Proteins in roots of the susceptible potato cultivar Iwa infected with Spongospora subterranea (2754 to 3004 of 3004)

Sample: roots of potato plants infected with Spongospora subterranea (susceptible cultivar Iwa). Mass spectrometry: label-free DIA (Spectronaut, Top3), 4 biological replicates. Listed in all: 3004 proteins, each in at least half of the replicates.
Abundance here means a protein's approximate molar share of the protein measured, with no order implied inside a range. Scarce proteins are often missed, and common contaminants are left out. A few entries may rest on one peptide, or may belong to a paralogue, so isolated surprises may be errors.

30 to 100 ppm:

| gene or accession | protein name | organism |
| --- | --- | --- |
| A0A0H5QQ41 | 5'-Nucleotidase C-terminal domain-containing protein | Spongospora subterranea |
| A0A0H5R6P1 | phosphoenolpyruvate carboxykinase (GTP) | Spongospora subterranea |
| A0A0H5RDW9 | Plastocyanin-like domain-containing protein | Spongospora subterranea |
| A0A0H5RK73 | Malic enzyme | Spongospora subterranea |
| LOC102577776 | Importin subunit alpha | Solanum tuberosum |
| LOC102578565 | 2-isopropylmalate synthase A | Solanum tuberosum |
| LOC102578665 | 4-nitrophenylphosphatase | Solanum tuberosum |
| LOC102578794 | AAA ATPase | Solanum tuberosum |
| LOC102578938 | Dolichyl-diphosphooligosaccharide--protein glycosyltransferase subunit 1 | Solanum tuberosum |
| LOC102578969 | Small heat-shock protein | Solanum tuberosum |
| LOC102581058 | F-box family protein | Solanum tuberosum |
| LOC102582025 | Glycosyltransferase | Solanum tuberosum |
| LOC102582524 | Serine hydroxymethyltransferase | Solanum tuberosum |
| LOC102582792 | Methenyltetrahydrofolate cyclohydrolase | Solanum tuberosum |
| LOC102583239 | Uncharacterized protein | Solanum tuberosum |
| LOC102583279 | Polygalacturonase | Solanum tuberosum |
| LOC102583352 | P18 | Solanum tuberosum |
| LOC102585012 | XH/XS domain-containing protein | Solanum tuberosum |
| LOC102585979 | Carboxypeptidase | Solanum tuberosum |
| LOC102586149 | Signal recognition particle 68 kDa protein | Solanum tuberosum |
| LOC102586295 | Carboxypeptidase | Solanum tuberosum |
| LOC102586580 | Glutamate dehydrogenase | Solanum tuberosum |
| LOC102587492 | Cell cycle control protein cwf22 | Solanum tuberosum |
| LOC102588127 | 60S acidic ribosomal protein | Solanum tuberosum |
| LOC102588739 | Carbonyl reductase | Solanum tuberosum |
| LOC102588960 | DNA binding protein | Solanum tuberosum |
| LOC102589484 | Vacuolar protein sorting-associated protein 62 | Solanum tuberosum |
| LOC102590009 | Calcium-dependent protein kinase CDPK5 | Solanum tuberosum |
| LOC102590807 | Aldose 1-epimerase | Solanum tuberosum |
| LOC102592012 | Uncharacterized protein | Solanum tuberosum |
| LOC102592691 | Ran binding protein | Solanum tuberosum |
| LOC102592699 | Glycosyltransferase | Solanum tuberosum |
| LOC102593313 | Protein-serine/threonine phosphatase | Solanum tuberosum |
| LOC102593740 | Ubiquitin receptor RAD23 | Solanum tuberosum |
| LOC102595145 | Monodehydroascorbate reductase | Solanum tuberosum |
| LOC102595360 | Ubiquitin-protein ligase | Solanum tuberosum |
| LOC102596443 | ALOG domain-containing protein | Solanum tuberosum |
| LOC102596805 | Fasciclin-like arabinogalactan protein 19 | Solanum tuberosum |
| LOC102598577 | Actin | Solanum tuberosum |
| LOC102598723 | Glutathione S-transferase | Solanum tuberosum |
| LOC102598810 | Calcium dependent protein kinase | Solanum tuberosum |
| LOC102599477 | Neighbor of COX4 | Solanum tuberosum |
| LOC102599918 | Pentatricopeptide repeat-containing protein | Solanum tuberosum |
| LOC102600174 | Glycosyltransferase | Solanum tuberosum |
| LOC102600329 | Non-symbiotic hemoglobin 2 | Solanum tuberosum |
| LOC102600457 | ATSLY1 | Solanum tuberosum |
| LOC102600638 | Homoserine kinase | Solanum tuberosum |
| LOC102601710 | Inositol-1-monophosphatase | Solanum tuberosum |
| LOC102601734 | Protein-methionine-S-oxide reductase | Solanum tuberosum |
| LOC102605048 | Ribosomal protein | Solanum tuberosum |
| LOC102606166 | TCP domain class transcription factor | Solanum tuberosum |
| M0ZIS2 | Flavonol synthase/flavanone 3-hydroxylase | Solanum tuberosum |
| M1ABB9 | Rhythmically-expressed protein 2 protein | Solanum tuberosum |
| M1ASE9 | Steroid binding protein | Solanum tuberosum |
| M1B414 | Formamidopyrimidine-DNA glycosylase | Solanum tuberosum |
| M1BFD3 | Splicing factor | Solanum tuberosum |
| M1BLY4 | High mobility group protein 2 HMG2 | Solanum tuberosum |
| M1BR16 | Cytochrome P450 | Solanum tuberosum |
| M1CLV7 | Seed maturation protein PM36 | Solanum tuberosum |
| M1CN15 | Methionyl-tRNA synthetase | Solanum tuberosum |
| M1CP44 | Calcium dependant protein kinase | Solanum tuberosum |
| RCR3 | Cysteine protease | Solanum tuberosum |

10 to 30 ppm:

| gene or accession | name | organism |
| --- | --- | --- |
| A0A0H5QNZ2 | Cobalamin-independent methionine synthase MetE C-terminal/archaeal domain-containing protein | Spongospora subterranea |
| A0A0H5R512 | Fructose-bisphosphate aldolase | Spongospora subterranea |
| A0A0H5R593 | NADP-dependent oxidoreductase domain-containing protein | Spongospora subterranea |
| A0A0H5R6J1 | Uncharacterized protein | Spongospora subterranea |
| A0A0H5R7I5 | Malate dehydrogenase | Spongospora subterranea |
| A0A0H5R7U7 | Aminopeptidase | Spongospora subterranea |
| A0A0H5R877 | Phosphoacetylglucosamine mutase | Spongospora subterranea |
| A0A0H5R9V4 | Uncharacterized protein | Spongospora subterranea |
| A0A0H5RB70 | Calreticulin | Spongospora subterranea |
| A0A0H5RC51 | Chitin-binding type-1 domain-containing protein | Spongospora subterranea |
| A0A0H5RCU8 | Chitin-binding type-1 domain-containing protein | Spongospora subterranea |
| CPK4 | Calcium-dependent protein kinase 4 | Solanum tuberosum |
| LAP | Leucine aminopeptidase, chloroplastic | Solanum tuberosum |
| LOC102577681 | Kunitz-type enzyme inhibitor S9C11 | Solanum tuberosum |
| LOC102578388 | 4-coumarate--CoA ligase | Solanum tuberosum |
| LOC102579614 | Germin-like protein | Solanum tuberosum |
| LOC102579939 | Polygalacturonase | Solanum tuberosum |
| LOC102579992 | Prefoldin subunit 3 | Solanum tuberosum |
| LOC102579997 | Glycosyltransferase | Solanum tuberosum |
| LOC102580081 | Catechol O-methyltransferase | Solanum tuberosum |
| LOC102580594 | Quinonprotein alcohol dehydrogenase | Solanum tuberosum |
| LOC102581161 | 4-coumarate--CoA ligase | Solanum tuberosum |
| LOC102581439 | Oxidoreductase | Solanum tuberosum |
| LOC102581513 | Acyltransferase | Solanum tuberosum |
| LOC102582736 | GrpE protein homolog | Solanum tuberosum |
| LOC102582973 | Gibberellin 20 oxidase | Solanum tuberosum |
| LOC102584071 | Oxidoreductase | Solanum tuberosum |
| LOC102584165 | Elongation factor Tu | Solanum tuberosum |
| LOC102584395 | Oxidoreductase | Solanum tuberosum |
| LOC102584612 | Inositol-tetrakisphosphate 1-kinase | Solanum tuberosum |
| LOC102585543 | Alcohol dehydrogenase | Solanum tuberosum |
| LOC102585750 | Transmembrane 9 superfamily member | Solanum tuberosum |
| LOC102586126 | Phospholipase A1 | Solanum tuberosum |
| LOC102586628 | Methyltransferase | Solanum tuberosum |
| LOC102586726 | 1-aminocyclopropane-1-carboxylate oxidase | Solanum tuberosum |
| LOC102586783 | DUF674 family protein | Solanum tuberosum |
| LOC102587065 | 40S ribosomal protein S15 | Solanum tuberosum |
| LOC102587791 | Endoglucanase | Solanum tuberosum |
| LOC102587860 | DAG protein | Solanum tuberosum |
| LOC102588223 | V-type proton ATPase subunit G | Solanum tuberosum |
| LOC102588530 | Small nuclear ribonucleoprotein f | Solanum tuberosum |
| LOC102588644 | Tryptophan synthase | Solanum tuberosum |
| LOC102589278 | Miraculin | Solanum tuberosum |
| LOC102589358 | Short chain alcohol dehydrogenase | Solanum tuberosum |
| LOC102589419 | Calcium-transporting ATPase | Solanum tuberosum |
| LOC102589432 | NRC1 | Solanum tuberosum |
| LOC102590289 | RNA binding protein | Solanum tuberosum |
| LOC102590612 | Nuclear RNA binding protein | Solanum tuberosum |
| LOC102590986 | Actin-depolymerizing factor 2 | Solanum tuberosum |
| LOC102591040 | Beta-adaptin-like protein | Solanum tuberosum |
| LOC102591177 | Xyloglucan endotransglucosylase/hydrolase | Solanum tuberosum |
| LOC102591299 | 50S ribosomal protein L5, chloroplastic | Solanum tuberosum |
| LOC102591421 | 5'-deoxynucleotidase | Solanum tuberosum |
| LOC102591549 | Anthranilate phosphoribosyltransferase | Solanum tuberosum |
| LOC102591717 | ATP-dependent Clp protease proteolytic subunit | Solanum tuberosum |
| LOC102591826 | Threonine synthase | Solanum tuberosum |
| LOC102591966 | Uncharacterized protein | Solanum tuberosum |
| LOC102592171 | Carbonyl reductase | Solanum tuberosum |
| LOC102592296 | Tryptophan synthase | Solanum tuberosum |
| LOC102592446 | Mitochondrial ribosomal protein L51/S25/CI-B8 family protein | Solanum tuberosum |
| LOC102592858 | Transducin family protein | Solanum tuberosum |
| LOC102592959 | Phenylalanine--tRNA ligase | Solanum tuberosum |
| LOC102593316 | 50S ribosomal protein L27, chloroplastic | Solanum tuberosum |
| LOC102593917 | Stigma expressed protein | Solanum tuberosum |
| LOC102594249 | Cysteine protease inhibitor 1 | Solanum tuberosum |
| LOC102594501 | High mobility group protein | Solanum tuberosum |
| LOC102594904 | AT-hook motif nuclear-localized protein | Solanum tuberosum |
| LOC102594910 | Stigma expressed protein | Solanum tuberosum |
| LOC102595151 | Cytochrome P450 monooxygenase CYP82E3 | Solanum tuberosum |
| LOC102595537 | Chalcone synthase | Solanum tuberosum |
| LOC102595553 | Eukaryotic translation initiation factor 3 subunit C | Solanum tuberosum |
| LOC102596186 | Kinesin light chain | Solanum tuberosum |
| LOC102596649 | ER membrane protein complex subunit 2 | Solanum tuberosum |
| LOC102597085 | Glutathione S-transferase | Solanum tuberosum |
| LOC102597414 | Glutathione S-transferase | Solanum tuberosum |
| LOC102597715 | Dead box ATP-dependent RNA helicase | Solanum tuberosum |
| LOC102597733 | Choline monooxygenase, chloroplastic | Solanum tuberosum |
| LOC102597814 | Major pollen allergen Ory s 1 | Solanum tuberosum |
| LOC102598493 | Zeta-carotene desaturase | Solanum tuberosum |
| LOC102598711 | PRPK | Solanum tuberosum |
| LOC102598835 | Monoxygenase | Solanum tuberosum |
| LOC102599542 | Mitochondrial dicarboxylate carrier protein | Solanum tuberosum |
| LOC102599603 | Acyl-[acyl-carrier-protein] desaturase | Solanum tuberosum |
| LOC102599649 | Glutathione S-transferase | Solanum tuberosum |
| LOC102600114 | Cell division cycle protein 48 | Solanum tuberosum |
| LOC102600280 | Inorganic phosphate transporter | Solanum tuberosum |
| LOC102600662 | Mta/sah nucleosidase | Solanum tuberosum |
| LOC102600798 | Peroxisomal targeting signal type 2 receptor | Solanum tuberosum |
| LOC102600854 | DNA binding protein | Solanum tuberosum |
| LOC102600877 | Aspartic proteinase nepenthesin-1 | Solanum tuberosum |
| LOC102601158 | Globulin | Solanum tuberosum |
| LOC102601176 | Forever young oxidoreductase | Solanum tuberosum |
| LOC102601974 | Peptidyl-prolyl cis-trans isomerase | Solanum tuberosum |
| LOC102602103 | Peroxidase | Solanum tuberosum |
| LOC102602166 | ATP-dependent clp protease ATP-binding subunit clpx | Solanum tuberosum |
| LOC102602597 | Sn-1 protein | Solanum tuberosum |
| LOC102602840 | Pentatricopeptide repeat-containing protein | Solanum tuberosum |
| LOC102603322 | Polysacc_synt_4 domain-containing protein | Solanum tuberosum |
| LOC102603382 | Malonyltransferase | Solanum tuberosum |
| LOC102603531 | 30S ribosomal protein S5 | Solanum tuberosum |
| LOC102603602 | Ubiquitin specific protease 39 and snrnp assembly factor | Solanum tuberosum |
| LOC102604007 | Ferulate-5-hydroxylase | Solanum tuberosum |
| LOC102604370 | Loganic acid methyltransferase | Solanum tuberosum |
| LOC102604916 | ATP binding protein | Solanum tuberosum |
| LOC102604934 | Receptor-like serine/threonine-protein kinase | Solanum tuberosum |
| LOC102605404 | Hydroxyproline-rich glycoprotein family protein | Solanum tuberosum |
| LOC102605566 | CASP-like protein | Solanum tuberosum |
| LOC102605588 | WD-repeat protein | Solanum tuberosum |
| LOX1.6 | Linoleate 9S-lipoxygenase 6 | Solanum tuberosum |
| M0ZI56 | Sirohydrochlorin ferrochelatase | Solanum tuberosum |
| M0ZKA6 | Aspartate carbamoyltransferase | Solanum tuberosum |
| M0ZKM2 | Hsr201 protein | Solanum tuberosum |
| M0ZPN5 | Uncharacterized protein | Solanum tuberosum |
| M0ZZR6 | Proteinase inhibitor type-2 CEVI57 | Solanum tuberosum |
| M1A261 | Signal transducer | Solanum tuberosum |
| M1A5Q3 | Cysteine proteinase inhibitor | Solanum tuberosum |
| M1ABW0 | NRC1 | Solanum tuberosum |
| M1ACG9 | Urea active transporter | Solanum tuberosum |
| M1ADE6 | Eukaryotic peptide chain release factor subunit 1-1 | Solanum tuberosum |
| M1ADM6 | N-hydroxycinnamoyl/benzoyltransferase 6 | Solanum tuberosum |
| M1AEE1 | 4-coumarate--CoA ligase | Solanum tuberosum |
| M1AFW0 | HMG-protein | Solanum tuberosum |
| M1AHU8 | Glucosamine 6-phosphate N-acetyltransferase | Solanum tuberosum |
| M1AK43 | BZIP transcription factor | Solanum tuberosum |
| M1ALE5 | Major latex | Solanum tuberosum |
| M1AM69 | 1,4-alpha-glucan branching enzyme | Solanum tuberosum |
| M1AMZ2 | Miraculin | Solanum tuberosum |
| M1AQE3 | Uncharacterized protein | Solanum tuberosum |
| M1ATJ6 | Diphthamide synthase | Solanum tuberosum |
| M1AVY1 | Glutamine-dependent NAD(+) synthetase | Solanum tuberosum |
| M1B1G1 | DUF26 domain-containing protein 2 | Solanum tuberosum |
| M1B6L4 | Tyramine hydroxycinnamoyl transferase | Solanum tuberosum |
| M1B9H5 | E3 UFM1-protein ligase 1 homolog | Solanum tuberosum |
| M1BDF1 | 2-oxoglutarate-dependent dioxygenase | Solanum tuberosum |
| M1BEM7 | Chalcone synthase | Solanum tuberosum |
| M1BHC2 | Caffeic acid O-methyltransferase II | Solanum tuberosum |
| M1BUB3 | Rpi-vnt1 | Solanum tuberosum |
| M1BUL6 | Uncharacterized protein | Solanum tuberosum |
| M1BWF9 | Alcohol dehydrogenase | Solanum tuberosum |
| M1BWR1 | Glutamyl-tRNA(Gln) amidotransferase subunit A | Solanum tuberosum |
| M1BZX2 | Major latex | Solanum tuberosum |
| M1C061 | Binding protein | Solanum tuberosum |
| M1C1I7 | Riboflavin kinase/fmn adenylyltransferase | Solanum tuberosum |
| M1C201 | Vacuolar protein sorting-associated protein 35 | Solanum tuberosum |
| M1C3S5 | Pyruvate decarboxylase | Solanum tuberosum |
| M1C7J7 | Cytoplasmic small heat shock protein class I | Solanum tuberosum |
| M1C8N1 | Pit1 protein | Solanum tuberosum |
| M1CDI2 | Short chain alcohol dehydrogenase | Solanum tuberosum |
| M1CFZ0 | N-acetyl-glutamate semialdehyde dehydrogenase | Solanum tuberosum |
| M1CJS9 | NRC1 | Solanum tuberosum |
| M1CJU1 | Endochitinase 3 | Solanum tuberosum |
| M1CK27 | Carbohydrate esterase | Solanum tuberosum |
| M1CK67 | Protein DEK | Solanum tuberosum |
| M1CN37 | Phosphoglycerate dehydrogenase | Solanum tuberosum |
| M1CQD2 | Transcription elongation factor spt6 | Solanum tuberosum |
| M1CQK5 | 4-hydroxy-tetrahydrodipicolinate synthase | Solanum tuberosum |
| M1CS77 | Phosphoglycerate/bisphosphoglycerate mutase family protein | Solanum tuberosum |
| M1CUT4 | Cytosolic Fe-S cluster assembly factor NBP35 | Solanum tuberosum |
| M1D0N0 | Loganic acid methyltransferase | Solanum tuberosum |
| M1D6Z2 | Sn-1 protein | Solanum tuberosum |
| O24387 | Cysteine protease inhibitor 5 | Solanum tuberosum |
| P16348 | Aspartic protease inhibitor 11 | Solanum tuberosum |
| P20346 | Defensin-like protein P322 | Solanum tuberosum |
| P37842 | Multicystatin | Solanum tuberosum |
| pat2-k3 | Patatin-2-Kuras 3 | Solanum tuberosum |
| PHYB | Phytochrome B | Solanum tuberosum |
| PIN2K | Proteinase inhibitor type-2 K | Solanum tuberosum |
| PYL1 | Abscisic acid receptor PYL1 | Solanum tuberosum |
| PYL8 | Abscisic acid receptor PYL8 | Solanum tuberosum |
| Q43839 | Glucose-6-phosphate 1-dehydrogenase, chloroplastic | Solanum tuberosum |
| RPB1 | DNA-directed RNA polymerase subunit | Solanum tuberosum |
| rps11 | Small ribosomal subunit protein uS11c | Solanum tuberosum |

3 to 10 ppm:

| gene or accession | description | matched species |
| --- | --- | --- |
| A0A0H5QI54 | Uncharacterized protein | Spongospora subterranea |
| GLDH | L-galactono-1,4-lactone dehydrogenase protein | Solanum tuberosum |
| LOC102579204 | Glutathione S-transferase | Solanum tuberosum |
| LOC102579244 | Proteinase inhibitor IIa | Solanum tuberosum |
| LOC102584013 | NEDD8 ultimate buster | Solanum tuberosum |
| LOC102593085 | Diphthine methyl ester synthase | Solanum tuberosum |
| LOC102593157 | Miraculin | Solanum tuberosum |
| LOC102595572 | Desacetoxyvindoline 4-hydroxylase | Solanum tuberosum |
| LOC102603824 | Hsp20/alpha crystallin family protein | Solanum tuberosum |
| LOC102604386 | 2-oxoglutarate-dependent dioxygenase | Solanum tuberosum |
| M0ZQ15 | Glutathione S-transferase | Solanum tuberosum |
| M1A7H4 | PB1 domain-containing protein | Solanum tuberosum |
| M1ANY3 | Basic 7S globulin 2 small subunit | Solanum tuberosum |
| M1B167 | Caffeic acid O-methyltransferase II | Solanum tuberosum |
| M1C002 | 2,4-dienoyl-CoA reductase | Solanum tuberosum |
| M1CA13 | Basic 7S globulin 2 small subunit | Solanum tuberosum |
| M1DTJ6 | PR1 protein | Solanum tuberosum |